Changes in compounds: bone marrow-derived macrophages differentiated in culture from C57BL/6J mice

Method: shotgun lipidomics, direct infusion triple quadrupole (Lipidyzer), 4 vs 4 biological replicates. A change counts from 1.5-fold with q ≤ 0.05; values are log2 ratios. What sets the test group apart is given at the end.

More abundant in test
  HexCer 18:1;O2/16:0 [+1.8, 4/4 agree, q=5e-10]
  HexCer with a 26:0 acyl chain [+1.7, 4/4 agree, q=9e-08]
  HexCer with a 26:1 acyl chain [+1.7, 4/4 agree, q=6e-08]
  TG 16:0_40:1 [+1.6, 4/4 agree, q=4e-08]
  TG 16:0_28:0 [+1.6, 4/4 agree, q=5e-08]
  TG 16:0_30:1 [+1.6, 4/4 agree, q=1e-08]
  Cer 18:1;O2/26:1 [+1.5, 4/4 agree, q=6e-08]
  TG 16:1_30:1 [+1.5, 4/4 agree, q=3e-07]
  PC 16:0/14:1 [+1.5, 4/4 agree, q=4e-08]
  TG 16:0_32:2 [+1.5, 4/4 agree, q=4e-08]
  TG 16:0_30:0 [+1.5, 4/4 agree, q=1e-08]
  TG 14:0_30:0 [+1.5, 4/4 agree, q=5e-08]
  TG 16:1_30:0 [+1.5, 4/4 agree, q=5e-08]
  DG 16:0_16:0 [+1.5, 4/4 agree, q=9e-08]
  TG 14:0_32:1 [+1.5, 4/4 agree, q=5e-08]
  TG 14:0_32:0 [+1.5, 4/4 agree, q=3e-08]
  TG 16:0_32:0 [+1.4, 4/4 agree, q=7e-09]
  PE 16:0/14:1 [+1.4, 4/4 agree, q=7e-07]
  TG 16:0_32:1 [+1.4, 4/4 agree, q=1e-08]
  TG 16:1_32:0 [+1.4, 4/4 agree, q=2e-08]
  DG 14:0_16:0 [+1.3, 4/4 agree, q=2e-07]
  TG 16:1_32:1 [+1.3, 4/4 agree, q=4e-08]
  Cer 18:0;O2/16:0 [+1.3, 4/4 agree, q=2e-06]
  PE 15:0/16:1 [+1.3, 4/4 agree, q=6e-05]
  Cer 18:1;O2/16:0 [+1.2, 4/4 agree, q=2e-08]
  TG 15:0_32:0 [+1.2, 4/4 agree, q=1e-07]
  TG 18:1_30:1 [+1.2, 4/4 agree, q=1e-07]
  PE 16:0/16:0 [+1.2, 4/4 agree, q=3e-08]
  PE 16:0/16:1 [+1.2, 4/4 agree, q=1e-08]
  TG 20:0_32:0 [+1.2, 4/4 agree, q=3e-07]
  TG 16:0_38:0 [+1.2, 4/4 agree, q=7e-07]
  TG 16:0_31:1 [+1.2, 4/4 agree, q=3e-07]
  TG 18:1_40:1 [+1.1, 4/4 agree, q=5e-06]
  TG 16:0_31:0 [+1.1, 4/4 agree, q=5e-08]
  TG 14:0_31:0 [+1.1, 4/4 agree, q=1e-06]
  PE 16:0/14:0 [+1.1, 4/4 agree, q=5e-08]
  TG 16:0_29:0 [+1.1, 4/4 agree, q=7e-05]
  PE 16:0/20:5 [+1.1, 4/4 agree, q=6e-05]
  PE 18:0/14:1 [+1.1, 4/4 agree, q=4e-07]
  TG 14:0_34:2 [+1.1, 4/4 agree, q=7e-07]
  PE 17:0/16:1 [+1.1, 4/4 agree, q=4e-07]
  TG 18:1_32:2 [+1.1, 4/4 agree, q=2e-06]
  TG 16:0_34:2 [+1.0, 4/4 agree, q=3e-08]
  PE 16:0/15:0 [+1.0, 4/4 agree, q=2e-05]
  HexCer with a 24:1 acyl chain [+1.0, 4/4 agree, q=1e-08]
  PE O-16:0/16:0 [+1.0, 4/4 agree, q=6e-08]
  PC 16:0/12:0 [+1.0, 4/4 agree, q=2e-06]
  TG 15:0_32:1 [+1.0, 4/4 agree, q=3e-06]
  TG 16:1_34:2 [+1.0, 4/4 agree, q=2e-07]
  PE 14:0/20:4 [+1.0, 4/4 agree, q=7e-07]
  TG 20:0_32:1 [+1.0, 4/4 agree, q=2e-05]
  TG 17:0_32:0 [+1.0, 4/4 agree, q=6e-07]
  Cer 18:1;O2/14:0 [+1.0, 4/4 agree, q=4e-05]
  TG 18:1_28:0 [+1.0, 4/4 agree, q=2e-06]
  PE O-16:0/16:1 [+1.0, 4/4 agree, q=2e-07]
  PE 16:0/20:4 [+1.0, 4/4 agree, q=3e-08]
  TG 14:0_34:1 [+1.0, 4/4 agree, q=5e-08]
  PE 16:0/18:2 [+1.0, 4/4 agree, q=2e-07]
  PC 18:1/14:1 [+1.0, 4/4 agree, q=4e-07]
  Hex2Cer 16:0 [+1.0, 4/4 agree, q=0.0001]
  PC 15:0/16:1 [+1.0, 4/4 agree, q=3e-08]
  TG 17:0_32:1 [+1.0, 4/4 agree, q=4e-07]
  TG 16:0_40:2 [+1.0, 4/4 agree, q=6e-06]
  HexCer with a 24:0 acyl chain [+1.0, 4/4 agree, q=5e-08]
  PE 15:0/22:5 [+1.0, 4/4 agree, q=5e-07]
  TG 18:1_30:0 [+1.0, 4/4 agree, q=9e-08]
  TG 16:1_31:0 [+1.0, 4/4 agree, q=6e-07]
  TG 14:0_34:0 [+0.9, 4/4 agree, q=7e-07]
  TG 16:0_34:1 [+0.9, 4/4 agree, q=3e-08]
  PE 14:0/16:1 [+0.9, 4/4 agree, q=9e-07]
  TG 18:0_32:2 [+0.9, 4/4 agree, q=4e-06]
  PE 17:0/22:6 [+0.9, 4/4 agree, q=4e-05]
  TG 18:1_32:0 [+0.9, 4/4 agree, q=4e-08]
  TG 16:0_34:3 [+0.9, 4/4 agree, q=8e-05]
  TG 18:0_30:0 [+0.9, 4/4 agree, q=1e-06]
  PE P-16:0/16:1 [+0.9, 4/4 agree, q=2e-07]
  PE 18:0/16:1 [+0.9, 4/4 agree, q=2e-07]
  TG 16:0_34:0 [+0.9, 4/4 agree, q=1e-07]
  TG 18:0_30:1 [+0.9, 4/4 agree, q=2e-06]
  DG 16:0_16:1 [+0.9, 4/4 agree, q=1e-05]
  TG 16:1_31:1 [+0.9, 4/4 agree, q=0.0001]
  TG 16:1_34:1 [+0.9, 4/4 agree, q=7e-08]
  PE 18:0/20:5 [+0.9, 4/4 agree, q=9e-06]
  PC 12:0/18:1 [+0.9, 4/4 agree, q=5e-05]
  PE 18:1/16:1 [+0.9, 4/4 agree, q=6e-08]
  PE 17:0/18:2 [+0.9, 4/4 agree, q=4e-05]
  TG 20:4_32:0 [+0.9, 4/4 agree, q=4e-06]
  PE 16:0/18:3 [+0.9, 4/4 agree, q=0.0003]
  TG 18:1_32:1 [+0.9, 4/4 agree, q=6e-08]
  TG 15:0_34:1 [+0.9, 4/4 agree, q=6e-07]
  PE 16:0/22:6 [+0.8, 4/4 agree, q=2e-06]
  PE O-18:0/16:1 [+0.8, 4/4 agree, q=7e-07]
  TG 15:0_30:0 [+0.8, 4/4 agree, q=8e-05]
  PE 18:1/20:5 [+0.8, 4/4 agree, q=7e-06]
  TG 14:1_34:1 [+0.8, 4/4 agree, q=2e-06]
  PC 16:0/16:1 [+0.8, 4/4 agree, q=6e-07]
  TG 16:0_33:1 [+0.8, 4/4 agree, q=7e-07]
  TG 20:0_34:1 [+0.8, 4/4 agree, q=6e-06]
  TG 16:0_33:0 [+0.8, 4/4 agree, q=3e-07]
  TG 18:0_32:0 [+0.8, 4/4 agree, q=3e-07]
  PE 17:0/22:4 [+0.8, 4/4 agree, q=0.001]
  TG 12:0_32:1 [+0.8, 4/4 agree, q=0.0003]
  PE 17:0/18:1 [+0.8, 4/4 agree, q=0.0001]
  PC 17:0/16:1 [+0.8, 4/4 agree, q=2e-05]
  TG 14:1_34:0 [+0.8, 4/4 agree, q=0.0001]
  TG 18:1_31:1 [+0.8, 4/4 agree, q=3e-06]
  TG 18:2_32:0 [+0.8, 4/4 agree, q=4e-06]
  PC 14:0/14:0 [+0.8, 4/4 agree, q=7e-06]
  PC 16:0/16:0 [+0.8, 4/4 agree, q=6e-07]
  TG 20:1_32:0 [+0.8, 4/4 agree, q=7e-07]
  PE 18:0/18:2 [+0.8, 4/4 agree, q=4e-06]
  PC 16:0/14:0 [+0.8, 4/4 agree, q=7e-07]
  TG 20:3_32:0 [+0.8, 4/4 agree, q=3e-05]
  TG 18:0_32:1 [+0.8, 4/4 agree, q=5e-07]
  TG 18:1_31:0 [+0.8, 4/4 agree, q=6e-07]
  TG 18:1_40:2 [+0.8, 4/4 agree, q=0.0001]
  CE 20:3 [+0.8, 4/4 agree, q=0.0005]
  TG 15:0_34:2 [+0.8, 4/4 agree, q=6e-05]
  PE 16:0/22:4 [+0.8, 4/4 agree, q=9e-07]
  PE 14:0/18:1 [+0.8, 4/4 agree, q=4e-06]
  PE 18:0/16:0 [+0.8, 4/4 agree, q=7e-07]
  TG 17:0_34:0 [+0.8, 4/4 agree, q=7e-06]
  PE 14:0/18:2 [+0.8, 4/4 agree, q=0.0008]
  PE 18:0/15:0 [+0.8, 4/4 agree, q=0.0001]
  TG 14:0_33:0 [+0.8, 4/4 agree, q=0.0002]
  TG 17:0_30:0 [+0.8, 4/4 agree, q=5e-05]
  PE 16:0/18:1 [+0.7, 4/4 agree, q=1e-07]
  PE 16:0/17:0 [+0.7, 4/4 agree, q=2e-05]
  TG 18:2_33:0 [+0.7, 2/2 agree, q=0.003]
  PE 17:0/20:3 [+0.7, 4/4 agree, q=0.0004]
  TG 20:1_32:1 [+0.7, 4/4 agree, q=2e-05]
  TG 15:0_34:0 [+0.7, 4/4 agree, q=4e-05]
  Cer 18:0;O2/24:0 [+0.7, 4/4 agree, q=0.0002]
  CE 16:0 [+0.7, 4/4 agree, q=7e-05]
  PC 18:0/12:0 [+0.7, 4/4 agree, q=2e-05]
  TG 16:1_34:0 [+0.7, 4/4 agree, q=3e-06]
  DG 16:1_18:0 [+0.7, 4/4 agree, q=0.0003]
  PC 14:0/16:1 [+0.7, 4/4 agree, q=1e-06]
  PE 14:0/22:5 [+0.7, 4/4 agree, q=0.0009]
  PC 18:0/14:1 [+0.7, 4/4 agree, q=9e-06]
  PE 17:0/20:4 [+0.7, 4/4 agree, q=0.0001]
  TG 16:0_36:4 [+0.7, 4/4 agree, q=4e-05]
  TG 17:0_34:2 [+0.7, 4/4 agree, q=0.0004]
  TG 18:0_31:0 [+0.7, 4/4 agree, q=3e-06]
  DG 16:0_18:0 [+0.7, 4/4 agree, q=0.002]
  PE O-16:0/18:0 [+0.7, 4/4 agree, q=3e-05]
  LPE 16:0 [+0.7, 4/4 agree, q=4e-06]
  CE 15:0 [+0.7, 3/3 agree, q=0.0008]
  TG 14:0_33:1 [+0.7, 4/4 agree, q=2e-05]
  PE 18:1/14:1 [+0.7, 4/4 agree, q=1e-06]
  PE O-18:0/18:2 [+0.7, 4/4 agree, q=1e-05]
  PE 16:0/22:5 [+0.7, 4/4 agree, q=0.001]
  TG 20:1_30:0 [+0.7, 4/4 agree, q=6e-05]
  TG 16:0_36:0 [+0.7, 4/4 agree, q=1e-06]
  TG 16:0_33:2 [+0.7, 4/4 agree, q=0.0001]
  PE 14:0/22:4 [+0.7, 4/4 agree, q=4e-05]
  PE P-16:0/18:2 [+0.7, 4/4 agree, q=4e-06]
  PE 18:1/18:2 [+0.7, 4/4 agree, q=1e-06]
  TG 16:0_38:1 [+0.7, 4/4 agree, q=3e-06]
  PE 18:0/17:0 [+0.7, 4/4 agree, q=0.0002]
  PE P-16:0/16:0 [+0.7, 4/4 agree, q=1e-06]
  TG 18:1_29:0 [+0.7, 4/4 agree, q=0.0002]
  Cer 18:1;O2/24:0 [+0.7, 4/4 agree, q=2e-07]
  CE 18:1 [+0.7, 4/4 agree, q=2e-05]
  PE 17:0/22:5 [+0.7, 4/4 agree, q=0.0002]
  CE 20:4 [+0.7, 4/4 agree, q=0.0001]
  TG 16:0_37:0 [+0.7, 4/4 agree, q=0.0005]
  HexCer with a 22:1 acyl chain [+0.7, 4/4 agree, q=4e-06]
  TG 16:1_33:0 [+0.7, 4/4 agree, q=2e-05]
  CE 22:6 [+0.7, 4/4 agree, q=0.0002]
  TG 17:0_34:1 [+0.7, 4/4 agree, q=9e-06]
  TG 16:0_36:7 [+0.6, 4/4 agree, q=1e-05]
  PE 15:0/18:1 [+0.6, 4/4 agree, q=0.001]
  PE 16:0/22:1 [+0.6, 4/4 agree, q=6e-05]
  TG 14:0_35:1 [+0.6, 4/4 agree, q=3e-05]
  TG 12:0_36:4 [+0.6, 4/4 agree, q=0.005]
  TG 12:0_34:2 [+0.6, 4/4 agree, q=0.002]
  TG 18:2_32:1 [+0.6, 4/4 agree, q=0.0002]
  PE 18:1/20:4 [+0.6, 4/4 agree, q=3e-07]
  CE 18:2 [+0.6, 4/4 agree, q=0.0002]
  PE P-14:0/18:0 [+0.6, 2/2 agree, q=0.001]
  TG 20:0_34:2 [+0.6, 4/4 agree, q=0.0006]
  CE 14:0 [+0.6, 4/4 agree, q=8e-05]
  CE 22:5 [+0.6, 2/2 agree, q=0.002]
  PE P-18:1/16:1 [+0.6, 4/4 agree, q=4e-06]
  PE P-18:0/16:1 [+0.6, 4/4 agree, q=6e-06]
  TG 18:0_28:0 [+0.6, 3/3 agree, q=0.005]
  PE O-16:0/18:1 [+0.6, 4/4 agree, q=7e-07]
  PE P-16:0/18:1 [+0.6, 4/4 agree, q=6e-07]
  PE 18:2/14:1 [+0.6, 4/4 agree, q=0.002]
  PC 16:0/18:2 [+0.6, 4/4 agree, q=6e-07]
  PE 18:1/18:3 [+0.6, 4/4 agree, q=0.0002]
  PE P-16:1/18:1 [+0.6, 4/4 agree, q=2e-05]
  TG 16:0_35:0 [+0.6, 4/4 agree, q=3e-05]
  PE P-14:0/18:1 [+0.6, 4/4 agree, q=2e-05]

The two groups: TLR2 ligand (24 h) vs untreated. Macrophages differentiated from C57BL/6J mouse bone marrow were treated for 24 h with a TLR2 ligand and compared with macrophages given only a medium change. TLR2 senses bacterial lipoproteins and signals through the adaptor MyD88 to NF-κB, driving an inflammatory program. Lipids were quantified per cell by targeted direct-infusion mass spectrometry.

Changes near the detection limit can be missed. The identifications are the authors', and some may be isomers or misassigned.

The increases centre on hexosylceramides, ceramides and triacylglycerols and diacylglycerols built from short saturated chains such as myristate and palmitate. This fits increased de novo fatty acid and sphingolipid synthesis. The TLR7 and TLR9 ligands produce a closely similar pattern.